Title: Vitis vinifera Heat shock 70 kDa protein, mitochondrial (VIT_03s0097g00530)

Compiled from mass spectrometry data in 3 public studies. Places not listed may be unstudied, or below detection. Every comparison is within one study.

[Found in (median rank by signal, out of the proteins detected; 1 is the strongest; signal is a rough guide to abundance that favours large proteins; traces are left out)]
• leaf petiole (Vitis vinifera with Grapevine red blotch virus)  no. 150 of 4000 (1 study)
• leaf (Vitis vinifera with Grapevine red blotch virus)  no. 140 of 3000 (1 study)
• leaf  no. 150 of 2900 (1 study)
• leaf petiole  no. 220 of 3900 (1 study)
• young leaf (Vitis vinifera with Grapevine red blotch virus)  no. 170 of 2400 (1 study)
• young leaf  no. 180 of 2400 (1 study)
• berry skin (Vitis vinifera with Vitis labrusca)  no. 210 of 820 (1 study)
• berry skin (Vitis vinifera with Vitis berlandieri with Vitis riparia)  no. 250 of 1000 (1 study)
• berry skin  no. 270 of 1000 (1 study)
• berry mesocarp  no. 540 of 1400 (1 study)

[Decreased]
• veraison vs pre-veraison [berry mesocarp of Niagara Rosada grapevine]: 1.9× (n=3)
• post-veraison vs pre-veraison [berry mesocarp of Niagara Rosada grapevine]: 4.3× (n=3)
• post-veraison vs veraison [berry mesocarp of Niagara Rosada grapevine]: 2.1× (n=3)